Small molecules in serum of healthy adult humans, negative-ion untargeted LC-MS

Serum from healthy adult volunteers, the controls of a study of gallstone patients grouped by traditional Chinese medicine syndrome, was extracted with methanol. The extracts were profiled by untargeted reversed-phase LC with Orbitrap mass spectrometry in negative ion mode. This mode favours acidic compounds such as free fatty acids, organic acids, sulfated conjugates and bile acids.

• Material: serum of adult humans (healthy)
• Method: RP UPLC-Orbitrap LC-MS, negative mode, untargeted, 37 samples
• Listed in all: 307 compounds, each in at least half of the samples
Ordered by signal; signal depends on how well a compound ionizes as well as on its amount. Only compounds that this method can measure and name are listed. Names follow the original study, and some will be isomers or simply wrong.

{"molecule": "Phenylalanine", "detected in": "37/37"}
{"molecule": "Oleic acid", "detected in": "37/37"}
{"molecule": "Palmitic acid", "detected in": "37/37"}
{"molecule": "Linoleic acid", "detected in": "37/37"}
{"molecule": "Tryptophan", "detected in": "37/37"}
{"molecule": "Tyrosine", "detected in": "37/37"}
{"molecule": "Stearic acid", "detected in": "37/37"}
{"molecule": "Uric acid", "detected in": "37/37"}
{"molecule": "Hypoxanthine", "detected in": "37/37"}
{"molecule": "Proline", "detected in": "37/37"}
{"molecule": "Phe-Phe", "detected in": "37/37"}
{"molecule": "LPA 16:0", "detected in": "37/37"}
{"molecule": "Citric acid", "detected in": "37/37"}
{"molecule": "Methionine", "detected in": "37/37"}
{"molecule": "Pipecolic acid", "detected in": "37/37"}
{"molecule": "Creatinine", "detected in": "37/37"}
{"molecule": "p-Cresol sulfate", "detected in": "37/37"}
{"molecule": "Arachidonic acid", "detected in": "37/37"}
{"molecule": "LPA 18:2", "detected in": "37/37"}
{"molecule": "Phenol sulfate", "detected in": "37/37"}
{"molecule": "Lactic acid", "detected in": "37/37"}
{"molecule": "Palmitoleic acid", "detected in": "37/37"}
{"molecule": "Pyroglutamic acid", "detected in": "37/37"}
{"molecule": "Glycochenodeoxycholic acid", "detected in": "37/37"}
{"molecule": "Docosahexaenoic acid", "detected in": "37/37"}
{"molecule": "LPA 18:1", "detected in": "37/37"}
{"molecule": "N1-Methyl-2-pyridone-5-carboxamide", "detected in": "37/37"}
{"molecule": "alpha-Linolenic acid", "detected in": "37/37"}
{"molecule": "gamma-Linolenic acid", "detected in": "37/37"}
{"molecule": "Threonic acid", "detected in": "37/37"}
{"molecule": "Arginine", "detected in": "37/37"}
{"molecule": "Catechol sulfate", "detected in": "37/37"}
{"molecule": "Valine", "detected in": "37/37"}
{"molecule": "Myristic acid", "detected in": "37/37"}
{"molecule": "Histidine", "detected in": "37/37"}
{"molecule": "CMPF", "detected in": "37/37"}
{"molecule": "Dehydroepiandrosterone sulfate", "detected in": "37/37"}
{"molecule": "Glutamine", "detected in": "37/37"}
{"molecule": "1,5-Anhydrosorbitol", "detected in": "37/37"}
{"molecule": "Phenylacetylglutamine", "detected in": "37/37"}
{"molecule": "FA 20:3", "detected in": "37/37"}
{"molecule": "Lysine", "detected in": "37/37"}
{"molecule": "C-Mannosyl leucine", "detected in": "37/37"}
{"molecule": "Ribonic acid or Xylonic acid", "detected in": "37/37"}
{"molecule": "2-Hydroxyhexadecanoic acid", "detected in": "37/37"}
{"molecule": "C-Mannosyl glutamine", "detected in": "37/37"}
{"molecule": "Glucose or myo-Inositol", "detected in": "37/37"}
{"molecule": "Cholesterol sulfate", "detected in": "37/37"}
{"molecule": "4-Methyl-2-oxovaleric acid", "detected in": "37/37"}
{"molecule": "Xanthine", "detected in": "37/37"}
{"molecule": "Androstenediol disulfate", "detected in": "37/37"}
{"molecule": "Gluconic acid", "detected in": "37/37"}
{"molecule": "Indoxyl sulfate", "detected in": "37/37"}
{"molecule": "Hippuric acid", "detected in": "37/37"}
{"molecule": "Malic acid", "detected in": "37/37"}
{"molecule": "3-Carboxy-4-methyl-5-pentyl-2-furanpropanoic acid", "detected in": "37/37"}
{"molecule": "Glycodeoxycholic acid", "detected in": "37/37"}
{"molecule": "Glutamic acid", "detected in": "37/37"}
{"molecule": "Leu-Ala", "detected in": "37/37"}
{"molecule": "3-Methyl-2-oxovaleric acid", "detected in": "37/37"}
{"molecule": "Ascorbic acid 2-sulfate", "detected in": "37/37"}
{"molecule": "Androsterone sulfate", "detected in": "37/37"}
{"molecule": "FA 20:2", "detected in": "37/37"}
{"molecule": "Indole-3-propionic acid", "detected in": "37/37"}
{"molecule": "Dodecanoic acid", "detected in": "37/37"}
{"molecule": "Pregnanediol disulfate", "detected in": "37/37"}
{"molecule": "3-Hydroxy-3-methylglutaric acid", "detected in": "37/37"}
{"molecule": "FA 20:1", "detected in": "37/37"}
{"molecule": "C-Mannosyl alanine", "detected in": "37/37"}
{"molecule": "Heptadecanoic acid", "detected in": "37/37"}
{"molecule": "LPA 20:4", "detected in": "37/37"}
{"molecule": "Glycocholic acid", "detected in": "37/37"}
{"molecule": "cis-Aconitic acid", "detected in": "37/37"}
{"molecule": "Docosapentaenoic acid", "detected in": "37/37"}
{"molecule": "Uracil", "detected in": "37/37"}
{"molecule": "C-Mannosyl phenylalanine", "detected in": "37/37"}
{"molecule": "Arachidic acid", "detected in": "37/37"}
{"molecule": "C-Mannosyl glycine", "detected in": "37/37"}
{"molecule": "Threonine", "detected in": "37/37"}
{"molecule": "Octadecenedioic acid", "detected in": "37/37"}
{"molecule": "Pentadecanoic acid", "detected in": "37/37"}
{"molecule": "Glycoursodeoxycholic acid", "detected in": "37/37"}
{"molecule": "4-Methylcatechol sulfate", "detected in": "37/37"}
{"molecule": "2-Hydroxybutyric acid or 3-Hydroxybutyric acid", "detected in": "37/37"}
{"molecule": "FA 17:1", "detected in": "37/37"}
{"molecule": "C-Mannosyl serine", "detected in": "37/37"}
{"molecule": "Deoxycholic acid", "detected in": "37/37"}
{"molecule": "2-Oxoglutaric acid", "detected in": "37/37"}
{"molecule": "Eicosapentaenoic acid", "detected in": "37/37"}
{"molecule": "LPI 20:4", "detected in": "37/37"}
{"molecule": "LPI 18:0", "detected in": "37/37"}
{"molecule": "Decanoic acid", "detected in": "37/37"}
{"molecule": "2-Hydroxystearic acid", "detected in": "37/37"}
{"molecule": "Indolelactic acid", "detected in": "37/37"}
{"molecule": "2-Hydroxyglutaric acid", "detected in": "37/37"}
{"molecule": "Lignoceric acid", "detected in": "37/37"}
{"molecule": "7alpha-Hydroxy-3-oxo-4-cholestenoic acid", "detected in": "37/37"}
{"molecule": "Pantothenic acid", "detected in": "37/37"}
{"molecule": "Methylhexadecanoic acid", "detected in": "37/37"}
{"molecule": "2-Aminobutyric acid", "detected in": "37/37"}
{"molecule": "Glucuronic acid", "detected in": "37/37"}
{"molecule": "Ornithine", "detected in": "37/37"}
{"molecule": "Nonanoic acid", "detected in": "37/37"}
{"molecule": "3-Methyl-2-oxobutanoic acid", "detected in": "37/37"}
{"molecule": "Taurochenodeoxycholic acid", "detected in": "37/37"}
{"molecule": "4-Vinylphenol sulfate", "detected in": "37/37"}
{"molecule": "N-Acetylaspartic acid", "detected in": "37/37"}
{"molecule": "Chenodeoxycholic acid", "detected in": "37/37"}
{"molecule": "3-Allylphenol sulfate", "detected in": "37/37"}
{"molecule": "2,6-Dihydroxybenzoic acid", "detected in": "37/37"}
{"molecule": "C-Mannosyl tryptophan", "detected in": "37/37"}
{"molecule": "N-Acetylglutamine", "detected in": "37/37"}
{"molecule": "2-Hydroxyisovaleric acid or 3-Hydroxyisovaleric acid", "detected in": "37/37"}
{"molecule": "Sulfolithocholylglycine", "detected in": "37/37"}
{"molecule": "Aspartic acid", "detected in": "37/37"}
{"molecule": "4-Hydroxyproline", "detected in": "37/37"}
{"molecule": "Glycyl-Valine", "detected in": "37/37"}
{"molecule": "Ribose", "detected in": "37/37"}
{"molecule": "Taurine", "detected in": "37/37"}
{"molecule": "gamma-Glutamylphenylalanine", "detected in": "37/37"}
{"molecule": "Leucyl-Leucine", "detected in": "37/37"}
{"molecule": "C-Mannosyl threonine", "detected in": "37/37"}
{"molecule": "LPI 18:2", "detected in": "37/37"}
{"molecule": "Nervonic acid", "detected in": "37/37"}
{"molecule": "Citrulline", "detected in": "37/37"}
{"molecule": "C-Mannosyl valine", "detected in": "37/37"}
{"molecule": "Behenic acid", "detected in": "37/37"}
{"molecule": "3beta-Hydroxy-5-cholestenoic acid", "detected in": "37/37"}
{"molecule": "Caprylic acid", "detected in": "37/37"}
{"molecule": "Isodeoxycholic acid", "detected in": "37/37"}
{"molecule": "Uridine", "detected in": "37/37"}
{"molecule": "Adrenic acid", "detected in": "20/37"}
{"molecule": "1-Methylhistidine", "detected in": "37/37"}
{"molecule": "Phe-Leu or Phe-Ile", "detected in": "37/37"}
{"molecule": "4-Pyridoxic acid", "detected in": "37/37"}
{"molecule": "Ascorbic acid", "detected in": "37/37"}
{"molecule": "Hydroxyphenyllactic acid", "detected in": "37/37"}
{"molecule": "Cystine", "detected in": "37/37"}
{"molecule": "Paraxanthine", "detected in": "37/37"}
{"molecule": "Myristoleic acid", "detected in": "37/37"}
{"molecule": "16alpha-Hydroxy-DHEA 3-sulfate", "detected in": "37/37"}
{"molecule": "Tricosanoic acid", "detected in": "37/37"}
{"molecule": "FA 19:1", "detected in": "37/37"}
{"molecule": "4-Ethylphenyl sulfate", "detected in": "37/37"}
{"molecule": "N-Acetylglutamic acid", "detected in": "37/37"}
{"molecule": "Pyroglutamylglycine", "detected in": "37/37"}
{"molecule": "3,4-Dihydroxybutyric acid", "detected in": "37/37"}
{"molecule": "5alpha-Androstane-3beta,17alpha-diol disulfate", "detected in": "37/37"}
{"molecule": "4-Acetylphenol sulfate", "detected in": "37/37"}
{"molecule": "5alpha-Pregnane-3beta,20alpha-diol disulfate", "detected in": "37/37"}
{"molecule": "Kynurenic acid", "detected in": "37/37"}
{"molecule": "FA 16:2", "detected in": "37/37"}
{"molecule": "Hyodeoxycholic acid", "detected in": "37/37"}
{"molecule": "3-Methylglutaconic acid", "detected in": "37/37"}
{"molecule": "Methylpyrogallol sulfate", "detected in": "37/37"}
{"molecule": "Dihydronaringenin-O-sulfate", "detected in": "37/37"}
{"molecule": "Methylmyristic acid", "detected in": "37/37"}
{"molecule": "Isoursodeoxycholic acid", "detected in": "37/37"}
{"molecule": "Undecenoic acid", "detected in": "37/37"}
{"molecule": "C-Mannosyl asparagine", "detected in": "37/37"}
{"molecule": "13-Hydroperoxylinolenic acid", "detected in": "37/37"}
{"molecule": "Glutaric acid", "detected in": "37/37"}
{"molecule": "LPI 18:1", "detected in": "37/37"}
{"molecule": "Serine", "detected in": "37/37"}
{"molecule": "Aminoadipic acid", "detected in": "37/37"}
{"molecule": "2-Methylcitric acid", "detected in": "37/37"}
{"molecule": "Goshuyic acid", "detected in": "37/37"}
{"molecule": "Hexanoic acid", "detected in": "37/37"}
{"molecule": "Glycochenodeoxycholic acid 3-sulfate", "detected in": "37/37"}
{"molecule": "Erucic acid", "detected in": "37/37"}
{"molecule": "Taurodeoxycholic acid", "detected in": "37/37"}
{"molecule": "Acetylglycine", "detected in": "37/37"}
{"molecule": "Pregnenolone sulfate", "detected in": "37/37"}
{"molecule": "Thyroxine", "detected in": "37/37"}
{"molecule": "Cysteinylglycine disulfide", "detected in": "37/37"}
{"molecule": "12-HETE", "detected in": "37/37"}
{"molecule": "Oxalic acid", "detected in": "37/37"}
{"molecule": "Asparagine", "detected in": "37/37"}
{"molecule": "Glycodeoxycholic acid 3-sulfate", "detected in": "37/37"}
{"molecule": "Octadecanedioic acid", "detected in": "37/37"}
{"molecule": "Gluconolactone", "detected in": "37/37"}
{"molecule": "Fumaric acid", "detected in": "37/37"}
{"molecule": "Cholic acid", "detected in": "37/37"}
{"molecule": "Tetradecenoic acid", "detected in": "37/37"}
{"molecule": "FA 10:1", "detected in": "37/37"}
{"molecule": "Pregnanediol monosulfate", "detected in": "37/37"}
{"molecule": "gamma-Glutamylglycine", "detected in": "37/37"}
{"molecule": "LPI 16:0", "detected in": "37/37"}
{"molecule": "Methoxycatechol sulfate", "detected in": "37/37"}
{"molecule": "N-Palmitoyl serine", "detected in": "37/37"}
{"molecule": "Hexadecanedioic acid", "detected in": "37/37"}
{"molecule": "2-Hydroxydecanoic acid", "detected in": "37/37"}
{"molecule": "gamma-CEHC", "detected in": "37/37"}
{"molecule": "Phytanic acid", "detected in": "37/37"}
{"molecule": "N-Formylmethionine", "detected in": "37/37"}
{"molecule": "Decenoic acid", "detected in": "37/37"}
{"molecule": "Glycoursodeoxycholic acid 3-sulfate", "detected in": "37/37"}
{"molecule": "3-Hydroxystearic acid", "detected in": "37/37"}
{"molecule": "Glycolithocholic acid", "detected in": "33/37"}
{"molecule": "Taurocholic acid", "detected in": "37/37"}
{"molecule": "Androsterone glucuronide", "detected in": "37/37"}
{"molecule": "Palmitoylethanolamide", "detected in": "37/37"}
{"molecule": "16-Hydroxyhexadecanoic acid", "detected in": "37/37"}
{"molecule": "Pregnenolone-3,21-disulfate", "detected in": "37/37"}
{"molecule": "FA 12:1", "detected in": "37/37"}
{"molecule": "LPI 20:3", "detected in": "37/37"}
{"molecule": "Hydroxyisocaproic acid", "detected in": "37/37"}
{"molecule": "Eicosanedioic acid", "detected in": "37/37"}
{"molecule": "15,16-DiHODE", "detected in": "37/37"}
{"molecule": "Leu-Glu", "detected in": "37/37"}
{"molecule": "Cysteine-S-sulfate", "detected in": "37/37"}
{"molecule": "Heptanoic acid", "detected in": "37/37"}
{"molecule": "3-Oxotetradecanoic acid", "detected in": "37/37"}
{"molecule": "4-Allylphenol sulfate", "detected in": "37/37"}
{"molecule": "Phenyllactic acid", "detected in": "37/37"}
{"molecule": "3-Epideoxycholic acid", "detected in": "37/37"}
{"molecule": "Pregnanediol glucuronide", "detected in": "37/37"}
{"molecule": "Stearidonic acid", "detected in": "37/37"}
{"molecule": "Tetradecanedioic acid", "detected in": "37/37"}
{"molecule": "Ethyl beta-D-glucopyranoside", "detected in": "37/37"}
{"molecule": "3-Hydroxyhexadecanoic acid", "detected in": "37/37"}
{"molecule": "Pregnanediol sulfate", "detected in": "37/37"}
{"molecule": "Glycohyocholic acid", "detected in": "37/37"}
{"molecule": "N5-Acetylornithine", "detected in": "37/37"}
{"molecule": "N-Oleoyl serine", "detected in": "37/37"}
{"molecule": "FA 22:2", "detected in": "37/37"}
{"molecule": "13-HODE", "detected in": "37/37"}
{"molecule": "N-Acetyltaurine", "detected in": "37/37"}
{"molecule": "Hydrocinnamic acid", "detected in": "37/37"}
{"molecule": "Iodide", "detected in": "37/37"}
{"molecule": "Acesulfame", "detected in": "31/37"}
{"molecule": "Thymol sulfate", "detected in": "37/37"}
{"molecule": "5-Methyluridine or 2'-O-Methyluridine", "detected in": "37/37"}
{"molecule": "Methyldodecanoic acid", "detected in": "37/37"}
{"molecule": "N-Acetylmethionine", "detected in": "37/37"}
{"molecule": "Glycerol 3-phosphate", "detected in": "37/37"}
{"molecule": "FA 16:1;DC", "detected in": "37/37"}
{"molecule": "9,10-DiHOME", "detected in": "37/37"}
{"molecule": "FA 24:6", "detected in": "37/37"}
{"molecule": "3-Hydroxymyristic acid", "detected in": "37/37"}
{"molecule": "Oleoylethanolamide", "detected in": "37/37"}
{"molecule": "Methylsuccinic acid", "detected in": "37/37"}
{"molecule": "12,13-DiHOME", "detected in": "37/37"}
{"molecule": "Benzoic acid", "detected in": "34/37"}
{"molecule": "Undecanoic acid", "detected in": "37/37"}
{"molecule": "Formiminoglutamic acid", "detected in": "37/37"}
{"molecule": "Bromotryptophan", "detected in": "37/37"}
{"molecule": "3-Hydroxyhippuric acid", "detected in": "37/37"}
{"molecule": "Tridecanoic acid", "detected in": "37/37"}
{"molecule": "3-Hydroxydecanoic acid", "detected in": "37/37"}
{"molecule": "12-Hydroxystearic acid", "detected in": "37/37"}
{"molecule": "2-Hydroxymyristic acid", "detected in": "37/37"}
{"molecule": "gamma-Glutamylhistidine", "detected in": "37/37"}
{"molecule": "Palmitoylglycine", "detected in": "37/37"}
{"molecule": "N-Acetylthreonine", "detected in": "37/37"}
{"molecule": "9-HODE", "detected in": "37/37"}
{"molecule": "2-Hydroxyoctanoic acid", "detected in": "37/37"}
{"molecule": "Pregnanolone sulfate", "detected in": "37/37"}
{"molecule": "Methyl indole-3-acetate", "detected in": "37/37"}
{"molecule": "3-Hydroxyoctanoic acid", "detected in": "37/37"}
{"molecule": "Cysteine-glutathione disulfide", "detected in": "37/37"}
{"molecule": "N-Acetylaminooctanoic acid", "detected in": "37/37"}
{"molecule": "3-Hydroxydodecanoic acid", "detected in": "37/37"}
{"molecule": "N-Acetylglucosamine sulfate", "detected in": "37/37"}
{"molecule": "Sebacic acid", "detected in": "37/37"}
{"molecule": "N-Acetylleucine", "detected in": "37/37"}
{"molecule": "Mannitol or Sorbitol", "detected in": "37/37"}
{"molecule": "Methyl glucoside", "detected in": "37/37"}
{"molecule": "O-Sulfotyrosine", "detected in": "37/37"}
{"molecule": "5-Hydroxyhexadecanoic acid", "detected in": "37/37"}
{"molecule": "Ribose 5-phosphate", "detected in": "37/37"}
{"molecule": "Salicyluric acid", "detected in": "37/37"}
{"molecule": "Dihydrouridine", "detected in": "37/37"}
{"molecule": "Hydroxyhexadecanoic acid", "detected in": "37/37"}
{"molecule": "N-Acetylvaline", "detected in": "37/37"}
{"molecule": "N-Acetylisoleucine", "detected in": "37/37"}
{"molecule": "Cinnamoylglycine", "detected in": "37/37"}
{"molecule": "Imidazolelactic acid", "detected in": "37/37"}
{"molecule": "Hyocholic acid", "detected in": "37/37"}
{"molecule": "Guanosine", "detected in": "37/37"}
{"molecule": "N-Acetyltryptophan", "detected in": "37/37"}
{"molecule": "Dodecanedioic acid", "detected in": "37/37"}
{"molecule": "2-Hydroxy-3-methylpentanoic acid", "detected in": "37/37"}
{"molecule": "2-Hydroxydodecanoic acid", "detected in": "37/37"}
{"molecule": "Allopregnanolone sulfate", "detected in": "37/37"}
{"molecule": "Enterolactone sulfate", "detected in": "32/37"}
{"molecule": "Tauroursodeoxycholic acid", "detected in": "35/37"}
{"molecule": "Hexanoylglutamine", "detected in": "37/37"}
{"molecule": "Ursodeoxycholic acid", "detected in": "37/37"}
{"molecule": "Butyrylglycine", "detected in": "35/37"}
{"molecule": "Desaminotyrosine", "detected in": "37/37"}
{"molecule": "5-HETE", "detected in": "37/37"}
{"molecule": "Taurolithocholic acid 3-sulfate", "detected in": "35/37"}
{"molecule": "3-Hydroxyhexanoic acid", "detected in": "37/37"}
{"molecule": "Deoxyuridine", "detected in": "37/37"}
{"molecule": "2-Hydroxycaproic acid", "detected in": "37/37"}
{"molecule": "p-Cresol glucuronide", "detected in": "37/37"}
{"molecule": "15-HETE", "detected in": "37/37"}
{"molecule": "14-Hydroxymyristic acid", "detected in": "37/37"}
{"molecule": "Corticosterone", "detected in": "37/37"}
{"molecule": "Hexose phosphate", "detected in": "37/37"}
{"molecule": "Capryloylglycine", "detected in": "37/37"}
{"molecule": "S-Adenosylhomocysteine", "detected in": "37/37"}
{"molecule": "Daidzein", "detected in": "37/37"}
{"molecule": "Thymidine", "detected in": "37/37"}
{"molecule": "Testosterone sulfate", "detected in": "37/37"}
{"molecule": "7-Hydroxyindole sulfate", "detected in": "34/37"}

Aromatic amino acids and the common free fatty acids (oleic, palmitic, linoleic, stearic) lead the list, followed by uric acid and hypoxanthine. Conjugated bile acids such as glycochenodeoxycholic acid are detected. Many sulfated phenols and steroid sulfates reflect diet, gut microbes and hormonal status.